Title: ras-related protein Rab-5B (XP_020947456.1), Sus scrofa

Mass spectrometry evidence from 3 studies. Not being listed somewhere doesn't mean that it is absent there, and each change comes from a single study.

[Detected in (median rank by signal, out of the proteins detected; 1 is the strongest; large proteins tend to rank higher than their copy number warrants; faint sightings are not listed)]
* heart [rank 900 of 1700 (1 study)]
* muscle satellite cells [rank 1300 of 2700 (1 study)]
* skeletal muscle (thigh) [rank 1100 of 1700 (1 study)]
* skeletal muscle (upper arm) [rank 1100 of 1600 (1 study)]